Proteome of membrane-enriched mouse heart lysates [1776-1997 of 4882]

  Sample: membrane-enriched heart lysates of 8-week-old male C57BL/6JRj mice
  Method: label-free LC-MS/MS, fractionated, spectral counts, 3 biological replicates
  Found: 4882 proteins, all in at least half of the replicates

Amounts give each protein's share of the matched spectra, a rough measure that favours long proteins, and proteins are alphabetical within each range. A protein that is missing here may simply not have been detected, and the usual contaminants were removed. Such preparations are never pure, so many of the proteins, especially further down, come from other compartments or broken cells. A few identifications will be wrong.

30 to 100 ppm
  Abcf1 (ATP-binding cassette sub-family F member 1) [Q6P542] — usual location: cytoplasm and nucleus
  Abcf2 (ATP-binding cassette sub-family F member 2) [Q99LE6]
  Abcf3 (ATP-binding cassette sub-family F member 3) [Q8K268]
  Abhd6 (Monoacylglycerol lipase ABHD6) [Q8R2Y0] — usual location: late endosome membrane and lysosome
  Acot1 (Acyl-coenzyme A thioesterase 1) [O55137] — usual location: cytoplasm and cytosol
  Acot11 (Acyl-coenzyme A thioesterase 11) [Q8VHQ9] — usual location: mitochondrion and cytoplasm
  Acy1 (Aminoacylase-1) [Q99JW2] — usual location: cytoplasm
  Adam10 (Disintegrin and metalloproteinase domain-containing protein 10) [O35598] — usual location: cell membrane and Golgi
  Aga (N(4)-(beta-N-acetylglucosaminyl)-L-asparaginase) [Q64191] — usual location: lysosome
  Aifm2 (Ferroptosis suppressor protein 1) [Q8BUE4] — usual location: lipid droplet and cell membrane
  Aimp1 (Aminoacyl tRNA synthase complex-interacting multifunctional protein 1) [P31230] — usual location: nucleus and cytoplasm
  Akt1 (RAC-alpha serine/threonine-protein kinase) [P31750] — usual location: cytoplasm and nucleus
  Aldh9a1 (4-trimethylaminobutyraldehyde dehydrogenase) [Q9JLJ2] — usual location: cytoplasm and cytosol
  Alpk3 (Alpha-protein kinase 3) [Q924C5] — usual location: nucleus
  Aqp1 (Aquaporin-1) [Q02013] — usual location: cell membrane
  Arf5 (ADP-ribosylation factor 5) [P84084] — usual location: Golgi and cytoplasm
  Arfgap1 (ADP-ribosylation factor GTPase-activating protein 1) [Q9EPJ9] — usual location: cytoplasm and Golgi
  Arpc1b (Actin-related protein 2/3 complex subunit 1B) [Q9WV32] — usual location: cytoplasm and cytoskeleton
  Art1 (GPI-linked NAD(P)(+)--arginine ADP-ribosyltransferase 1) [Q60935] — usual location: sarcoplasmic reticulum membrane
  Asb2 (Ankyrin repeat and SOCS box protein 2) [Q8K0L0] — usual location: cytoplasm and cytoskeleton
  Atp5mj (ATP synthase F(0) complex subunit j, mitochondrial) [P56379] — usual location: mitochondrion
  Atp6v1c1 (V-type proton ATPase subunit C 1) [Q9Z1G3] — usual location: cytoplasmic vesicle and secretory vesicle
  Bmp10 (Bone morphogenetic protein 10) [Q9R229] — usual location: secreted
  C8b (Complement component C8 beta chain) [Q8BH35] — usual location: secreted and target cell membrane
  C9 (Complement component C9) [P06683] — usual location: secreted and target cell membrane
  Cad (Multifunctional protein CAD) [B2RQC6] — usual location: cytoplasm and nucleus
  Caskin2 (Caskin-2) [Q8VHK1] — usual location: cytoplasm
  Cbx3 (Chromobox protein homolog 3) [P23198] — usual location: nucleus
  Ccdc22 (Coiled-coil domain-containing protein 22) [Q9JIG7] — usual location: endosome and cytoplasm
  Cd38 (ADP-ribosyl cyclase/cyclic ADP-ribose hydrolase 1) [P56528] — usual location: membrane
  Cd47 (Leukocyte surface antigen CD47) [Q61735] — usual location: cell membrane
  Cd81 (CD81 antigen) [P35762] — usual location: cell membrane and basolateral cell membrane
  Cdc5l (Cell division cycle 5-like protein) [Q6A068] — usual location: nucleus and cytoplasm
  Celf2 (CUGBP Elav-like family member 2) [Q9Z0H4] — usual location: nucleus and cytoplasm
  Cfd (Complement factor D) [P03953] — usual location: secreted
  Comtd1 (Catechol O-methyltransferase domain-containing protein 1) [Q8BIG7] — usual location: membrane
  Cops6 (COP9 signalosome complex subunit 6) [O88545] — usual location: cytoplasm and nucleus
  Cox17 (Cytochrome c oxidase copper chaperone) [P56394] — usual location: mitochondrion and cytoplasm
  Cox6a1 (Cytochrome c oxidase subunit 6A1, mitochondrial) [P43024] — usual location: mitochondrion
  Cox7a2l (Cytochrome c oxidase subunit 7A2-like, mitochondrial) [Q61387] — usual location: mitochondrion
  Cpne3 (Copine-3) [Q8BT60] — usual location: nucleus and cytoplasm
  Ctbp1 (C-terminal-binding protein 1) [O88712] — usual location: cytoplasm and nucleus
  Ddx3y (ATP-dependent RNA helicase DDX3Y) [Q62095] — usual location: cytoplasm and nucleus
  Ddx46 (Probable ATP-dependent RNA helicase DDX46) [Q569Z5] — usual location: nucleus and cajal body
  Dguok (Deoxyguanosine kinase, mitochondrial) [Q9QX60] — usual location: mitochondrion and cytoplasm
  Dhdh (Trans-1,2-dihydrobenzene-1,2-diol dehydrogenase) [Q9DBB8]
  Dhx30 (ATP-dependent RNA helicase DHX30) [Q99PU8] — usual location: cytoplasm and mitochondrion
  Dynlrb1 (Dynein light chain roadblock-type 1) [P62627] — usual location: cytoplasm and cytoskeleton
  Ears2 (Nondiscriminating glutamyl-tRNA synthetase EARS2, mitochondrial) [Q9CXJ1] — usual location: mitochondrion
  Efhd2 (EF-hand domain-containing protein D2) [Q9D8Y0] — usual location: membrane raft
  Ehhadh (Peroxisomal bifunctional enzyme) [Q9DBM2] — usual location: peroxisome
  Eif1 (Eukaryotic translation initiation factor 1) [P48024] — usual location: cytoplasm
  Eif3i (Eukaryotic translation initiation factor 3 subunit I) [Q9QZD9] — usual location: cytoplasm
  Eif4b (Eukaryotic translation initiation factor 4B) [Q8BGD9]
  Entpd2 (Ectonucleoside triphosphate diphosphohydrolase 2) [O55026] — usual location: cell membrane
  Epn1 (Epsin-1) [Q80VP1] — usual location: cytoplasm and cell membrane
  Erbin (Erbin) [Q80TH2] — usual location: cell junction and hemidesmosome
  Erp29 (Endoplasmic reticulum resident protein 29) [P57759] — usual location: endoplasmic reticulum and melanosome
  Exoc2 (Exocyst complex component 2) [Q9D4H1] — usual location: midbody and midbody ring
  Faf2 (FAS-associated factor 2) [Q3TDN2] — usual location: cytoplasm and lipid droplet
  Fah (Fumarylacetoacetase) [P35505]
  Fam234a (Protein FAM234A) [Q8C0Z1] — usual location: membrane
  Fv1 (Friend virus susceptibility protein 1) [P70213]
  G6pdx (Glucose-6-phosphate 1-dehydrogenase X) [Q00612] — usual location: cytoplasm and cytosol
  Gapvd1 (GTPase-activating protein and VPS9 domain-containing protein 1) [Q6PAR5] — usual location: membrane and endosome
  Gbp2 (Guanylate-binding protein 2) [Q9Z0E6] — usual location: cytoplasmic vesicle membrane and Golgi
  Gcat (2-amino-3-ketobutyrate coenzyme A ligase, mitochondrial) [O88986] — usual location: mitochondrion and nucleus
  Gimap4 (GTPase IMAP family member 4) [Q99JY3] — usual location: cytoplasm and cytosol
  Git1 (ARF GTPase-activating protein GIT1) [Q68FF6] — usual location: cytoplasm and presynapse
  Glrx (Glutaredoxin-1) [Q9QUH0] — usual location: cytoplasm
  Glyr1 (Cytokine-like nuclear factor N-PAC) [Q922P9] — usual location: nucleus and chromosome
  Gna13 (Guanine nucleotide-binding protein subunit alpha-13) [P27601] — usual location: membrane and melanosome
  Gorasp2 (Golgi reassembly-stacking protein 2) [Q99JX3] — usual location: Golgi and endoplasmic reticulum
  Gp1ba (Platelet glycoprotein Ib alpha chain) [O35930] — usual location: membrane
  Gpc4 (Glypican-4) [P51655] — usual location: cell membrane and secreted
  Gpx3 (Glutathione peroxidase 3) [P46412] — usual location: secreted
  Grb14 (Growth factor receptor-bound protein 14) [Q9JLM9] — usual location: cytoplasm and endosome membrane
  Gstm7 (Glutathione S-transferase Mu 7) [Q80W21] — usual location: cytoplasm
  H6pd (GDH/6PGL endoplasmic bifunctional protein) [Q8CFX1] — usual location: endoplasmic reticulum
  Hacd3 (Very-long-chain (3R)-3-hydroxyacyl-CoA dehydratase 3) [Q8K2C9] — usual location: endoplasmic reticulum
  Herc4 (Probable E3 ubiquitin-protein ligase HERC4) [Q6PAV2] — usual location: cytoplasm and cytosol
  Hmbs (Porphobilinogen deaminase) [P22907] — usual location: cytoplasm and cytosol
  Hnrnpll (Heterogeneous nuclear ribonucleoprotein L-like) [Q921F4]
  Hp (Haptoglobin) [Q61646] — usual location: secreted
  Isg15 (Ubiquitin-like protein ISG15) [Q64339] — usual location: cytoplasm and secreted
  Isoc1 (Isochorismatase domain-containing protein 1) [Q91V64]
  Jam2 (Junctional adhesion molecule B) [Q9JI59] — usual location: cell membrane and cell junction
  Kank3 (KN motif and ankyrin repeat domain-containing protein 3) [Q9Z1P7]
  Kctd12 (BTB/POZ domain-containing protein KCTD12) [Q6WVG3] — usual location: presynaptic cell membrane and postsynaptic cell membrane
  Khsrp (Far upstream element-binding protein 2) [Q3U0V1] — usual location: nucleus and cytoplasm
  Kif27 (Kinesin-like protein KIF27) [Q7M6Z4] — usual location: cytoplasm and cytoskeleton
  Klc1 (Kinesin light chain 1) [O88447] — usual location: cell projection and growth cone
  Klhl31 (Kelch-like protein 31) [Q8BWA5]
  Klkb1 (Plasma kallikrein) [P26262] — usual location: secreted
  Kpna6 (Importin subunit alpha-7) [O35345] — usual location: cytoplasm
  Kyat1 (Kynurenine--oxoglutarate transaminase 1) [Q8BTY1] — usual location: cytoplasm and cytosol
  Lamtor5 (Ragulator complex protein LAMTOR5) [Q9D1L9] — usual location: lysosome and cytoplasm
  Lemd2 (LEM domain-containing protein 2) [Q6DVA0] — usual location: nucleus and cytoplasm
  Lima1 (LIM domain and actin-binding protein 1) [Q9ERG0] — usual location: cytoplasm and cell junction
  Lmcd1 (LIM and cysteine-rich domains protein 1) [Q8VEE1] — usual location: cytoplasm and nucleus
  Map2k4 (Dual specificity mitogen-activated protein kinase kinase 4) [P47809] — usual location: cytoplasm and nucleus
  Mapk1 (Mitogen-activated protein kinase 1) [P63085] — usual location: cytoplasm and cytoskeleton
  Mapt (Microtubule-associated protein tau) [P10637] — usual location: cytoplasm and cytosol
  Mars2 (Methionine--tRNA ligase, mitochondrial) [Q499X9] — usual location: mitochondrion
  Mcts1 (Malignant T-cell-amplified sequence 1) [Q9DB27] — usual location: cytoplasm
  Mcu (Calcium uniporter protein, mitochondrial) [Q3UMR5] — usual location: mitochondrion
  Memo1 (Protein MEMO1) [Q91VH6]
  Mipep (Mitochondrial intermediate peptidase) [A6H611] — usual location: mitochondrion
  Mix23 (Protein MIX23) [Q8R3Q6]
  Mpp7 (MAGUK p55 subfamily member 7) [Q8BVD5] — usual location: membrane and lateral cell membrane
  Mrc2 (C-type mannose receptor 2) [Q64449] — usual location: membrane
  Mri1 (Methylthioribose-1-phosphate isomerase) [Q9CQT1] — usual location: cytoplasm and nucleus
  Mrpl28 (Large ribosomal subunit protein bL28m) [Q9D1B9] — usual location: mitochondrion
  Mrpl50 (Large ribosomal subunit protein mL50) [Q8VDT9] — usual location: mitochondrion
  Mrps5 (Small ribosomal subunit protein uS5m) [Q99N87] — usual location: mitochondrion
  Mtco1 (Cytochrome c oxidase subunit 1) [P00397] — usual location: mitochondrion
  Mtif2 (Translation initiation factor IF-2, mitochondrial) [Q91YJ5] — usual location: mitochondrion
  Mtus1 (Microtubule-associated tumor suppressor 1 homolog) [Q5HZI1] — usual location: mitochondrion and Golgi
  Myh3 (Myosin-3) [P13541] — usual location: cytoplasm and myofibril
  Myzap (Myocardial zonula adherens protein) [Q3UIJ9] — usual location: cytoplasm and cytoskeleton
  Naa15 (N-alpha-acetyltransferase 15, NatA auxiliary subunit) [Q80UM3] — usual location: cytoplasm and nucleus
  Nars1 (Asparagine--tRNA ligase, cytoplasmic) [Q8BP47] — usual location: cytoplasm
  Nek7 (Serine/threonine-protein kinase Nek7) [Q9ES74] — usual location: nucleus and cytoplasm
  Nek9 (Serine/threonine-protein kinase Nek9) [Q8K1R7] — usual location: cytoplasm and nucleus
  Nmt1 (Glycylpeptide N-tetradecanoyltransferase 1) [O70310] — usual location: cytoplasm and cytosol
  Npr3 (Atrial natriuretic peptide receptor 3) [P70180] — usual location: cell membrane
  Nt5c3b (7-methylguanosine phosphate-specific 5'-nucleotidase) [Q3UFY7] — usual location: cytoplasm
  Nt5e (5'-nucleotidase) [Q61503] — usual location: cell membrane
  Odr4 (Protein odr-4 homolog) [Q4PJX1] — usual location: membrane
  Ogt (UDP-N-acetylglucosamine--peptide N-acetylglucosaminyltransferase 110 kDa subunit) [Q8CGY8] — usual location: cytoplasm and nucleus
  Orm1 (Alpha-1-acid glycoprotein 1) [Q60590] — usual location: secreted
  Otub1 (Ubiquitin thioesterase OTUB1) [Q7TQI3] — usual location: cytoplasm
  Pdxdc1 (Pyridoxal-dependent decarboxylase domain-containing protein 1) [Q99K01]
  Pex19 (Peroxisomal biogenesis factor 19) [Q8VCI5] — usual location: cytoplasm and peroxisome
  Pgs1 (CDP-diacylglycerol--glycerol-3-phosphate 3-phosphatidyltransferase, mitochondrial) [Q8BHF7] — usual location: mitochondrion
  Phka1 (Phosphorylase b kinase regulatory subunit alpha, skeletal muscle isoform) [P18826] — usual location: cell membrane
  Pigs (GPI-anchor transamidase component PIGS) [Q6PD26] — usual location: endoplasmic reticulum
  Pin1 (Peptidyl-prolyl cis-trans isomerase NIMA-interacting 1) [Q9QUR7] — usual location: nucleus and cytoplasm
  Pln (Phospholamban) [P61014] — usual location: endoplasmic reticulum and sarcoplasmic reticulum membrane
  Pm20d1 (N-fatty-acyl-amino acid synthase/hydrolase PM20D1) [Q8C165] — usual location: secreted
  Pm20d2 (Xaa-Arg dipeptidase) [A3KG59]
  Ppfibp1 (Liprin-beta-1) [Q8C8U0] — usual location: cytoplasm and cell cortex
  Ppid (Peptidyl-prolyl cis-trans isomerase D) [Q9CR16] — usual location: cytoplasm and nucleus
  Ppm1b (Protein phosphatase 1B) [P36993] — usual location: cytoplasm and cytosol
  Ppme1 (Protein phosphatase methylesterase 1) [Q8BVQ5]
  Ppp5c (Serine/threonine-protein phosphatase 5) [Q60676] — usual location: nucleus and cytoplasm
  Ppt1 (Palmitoyl-protein thioesterase 1) [O88531] — usual location: lysosome and secreted
  Prkcsh (Glucosidase 2 subunit beta) [O08795] — usual location: endoplasmic reticulum
  Prps1 (Ribose-phosphate pyrophosphokinase 1) [Q9D7G0]
  Prune2 (Protein prune homolog 2) [Q52KR3] — usual location: cytoplasm
  Ptbp2 (Polypyrimidine tract-binding protein 2) [Q91Z31] — usual location: nucleus
  Ptpa (Serine/threonine-protein phosphatase 2A activator) [P58389] — usual location: cytoplasm and nucleus
  Q8VE95 (UPF0598 protein C8orf82 homolog)
  Rab3gap1 (Rab3 GTPase-activating protein catalytic subunit) [Q80UJ7] — usual location: cytoplasm and endoplasmic reticulum
  Ralb (Ras-related protein Ral-B) [Q9JIW9] — usual location: cell membrane and midbody
  Rangap1 (Ran GTPase-activating protein 1) [P46061] — usual location: cytoplasm and nucleus
  Rcc1 (Regulator of chromosome condensation) [Q8VE37] — usual location: nucleus and chromosome
  Rcn2 (Reticulocalbin-2) [Q8BP92] — usual location: endoplasmic reticulum
  Relch (RAB11-binding protein RELCH) [Q148V7] — usual location: recycling endosome and Golgi
  Rftn1 (Raftlin) [Q6A0D4] — usual location: cell membrane and cytoplasm
  Rilp (Rab-interacting lysosomal protein) [Q5ND29] — usual location: late endosome membrane and lysosome
  Rnpep (Aminopeptidase B) [Q8VCT3] — usual location: secreted
  Rpl21 (Large ribosomal subunit protein eL21) [O09167] — usual location: cytoplasm and cytosol
  Rpl26 (Large ribosomal subunit protein uL24) [P61255] — usual location: cytoplasm
  Rpl32 (Large ribosomal subunit protein eL32) [P62911] — usual location: cytoplasm
  Rpl36 (Large ribosomal subunit protein eL36) [P47964] — usual location: cytoplasm and cytosol
  Rps24 (Small ribosomal subunit protein eS24) [P62849] — usual location: cytoplasm and nucleus
  Rps27 (Small ribosomal subunit protein eS27) [Q6ZWU9] — usual location: cytoplasm and nucleus
  Rrad (GTP-binding protein RAD) [O88667] — usual location: cell membrane
  RtcA (RNA 3'-terminal phosphate cyclase) [Q9D7H3] — usual location: nucleus and nucleoplasm
  Scamp1 (Secretory carrier-associated membrane protein 1) [Q8K021] — usual location: Golgi and recycling endosome membrane
  Sgpl1 (Sphingosine-1-phosphate lyase 1) [Q8R0X7] — usual location: endoplasmic reticulum
  Sgta (Small glutamine-rich tetratricopeptide repeat-containing protein alpha) [Q8BJU0] — usual location: cytoplasm and nucleus
  Slc12a2 (Solute carrier family 12 member 2) [P55012] — usual location: basolateral cell membrane
  Slc25a34 (Solute carrier family 25 member 34) [A2ADF7] — usual location: mitochondrion
  Slc25a51 (Mitochondrial nicotinamide adenine dinucleotide transporter SLC25A51) [Q5HZI9] — usual location: mitochondrion
  Slk (STE20-like serine/threonine-protein kinase) [O54988] — usual location: cytoplasm
  Snca (Alpha-synuclein) [O55042] — usual location: cytoplasm and membrane
  Snrpd3 (Small nuclear ribonucleoprotein Sm D3) [P62320] — usual location: cytoplasm and cytosol
  Sord (Sorbitol dehydrogenase) [Q64442] — usual location: mitochondrion and cell projection
  Srsf1 (Serine/arginine-rich splicing factor 1) [Q6PDM2] — usual location: cytoplasm and nucleus
  Ssbp1 (Single-stranded DNA-binding protein, mitochondrial) [Q9CYR0] — usual location: mitochondrion
  Ssrp1 (FACT complex subunit SSRP1) [Q08943] — usual location: nucleus and chromosome
  Stab1 (Stabilin-1) [Q8R4Y4] — usual location: membrane
  Strn (Striatin) [O55106] — usual location: cytoplasm and membrane
  Stx7 (Syntaxin-7) [O70439] — usual location: early endosome membrane
  Supt16h (FACT complex subunit SPT16) [Q920B9] — usual location: nucleus and chromosome
  Syk (Tyrosine-protein kinase SYK) [P48025] — usual location: cell membrane and cytoplasm
  Synj2bp (Synaptojanin-2-binding protein) [Q9D6K5] — usual location: mitochondrion and cytoplasm
  Tap2 (Antigen peptide transporter 2) [P36371] — usual location: endoplasmic reticulum
  Tapbp (Tapasin) [Q9R233] — usual location: endoplasmic reticulum
  Tapt1 (Transmembrane anterior posterior transformation protein 1) [Q4VBD2] — usual location: cytoplasm and cytoskeleton
  Tars1 (Threonine--tRNA ligase 1, cytoplasmic) [Q9D0R2] — usual location: cytoplasm
  Tars2 (Threonine--tRNA ligase, mitochondrial) [Q3UQ84] — usual location: mitochondrion
  TCAIM (T-cell activation inhibitor, mitochondrial) [Q66JZ4] — usual location: mitochondrion
  Thrap3 (Thyroid hormone receptor-associated protein 3) [Q569Z6] — usual location: nucleus and nucleoplasm
  Tm9sf3 (Transmembrane 9 superfamily member 3) [Q9ET30] — usual location: membrane
  Tmlhe (Trimethyllysine dioxygenase, mitochondrial) [Q91ZE0] — usual location: mitochondrion
  Tnks1bp1 (182 kDa tankyrase-1-binding protein) [P58871] — usual location: nucleus and cytoplasm
  Tpd52 (Tumor protein D52) [Q62393]
  Trim28 (Transcription intermediary factor 1-beta) [Q62318] — usual location: nucleus
  Trip12 (E3 ubiquitin-protein ligase TRIP12) [G5E870] — usual location: nucleus and nucleoplasm
  Tsg101 (Tumor susceptibility gene 101 protein) [Q61187] — usual location: cytoplasm and early endosome membrane
  Tuba1a (Tubulin alpha-1A chain) [P68369] — usual location: cytoplasm and cytoskeleton
  Tubb6 (Tubulin beta-6 chain) [Q922F4] — usual location: cytoplasm and cytoskeleton
  Tubg1/Tubg2 (Tubulin gamma-1 chain) [P83887] — usual location: cytoplasm and cytoskeleton
  U2af2 (Splicing factor U2AF 65 kDa subunit) [P26369] — usual location: nucleus
  Uba3 (NEDD8-activating enzyme E1 catalytic subunit) [Q8C878]
  Uba6 (Ubiquitin-like modifier-activating enzyme 6) [Q8C7R4]
  Ubac1 (Ubiquitin-associated domain-containing protein 1) [Q8VDI7] — usual location: cytoplasm
  Ube2v1 (Ubiquitin-conjugating enzyme E2 variant 1) [Q9CZY3] — usual location: nucleus
  Ubl4a (Ubiquitin-like protein 4A) [P21126] — usual location: cytoplasm and cytosol
  Ubqln4 (Ubiquilin-4) [Q99NB8] — usual location: nucleus and cytoplasm
  Ufd1 (Ubiquitin recognition factor in ER-associated degradation protein 1) [P70362] — usual location: nucleus and cytoplasm
  Ufsp2 (Ufm1-specific protease 2) [Q99K23] — usual location: endoplasmic reticulum and cytoplasm
  Usp19 (Ubiquitin carboxyl-terminal hydrolase 19) [Q3UJD6] — usual location: endoplasmic reticulum
  Vasp (Vasodilator-stimulated phosphoprotein) [P70460] — usual location: cytoplasm and cytoskeleton
  Vps45 (Vacuolar protein sorting-associated protein 45) [P97390] — usual location: Golgi and endosome membrane
  Vti1b (Vesicle transport through interaction with t-SNAREs homolog 1B) [O88384] — usual location: early endosome membrane and late endosome membrane
  Vwf (von Willebrand factor) [Q8CIZ8] — usual location: secreted and extracellular space
  Wnk1 (Serine/threonine-protein kinase WNK1) [P83741] — usual location: cytoplasm and nucleus
  Zyx (Zyxin) [Q62523] — usual location: cytoplasm and cytoskeleton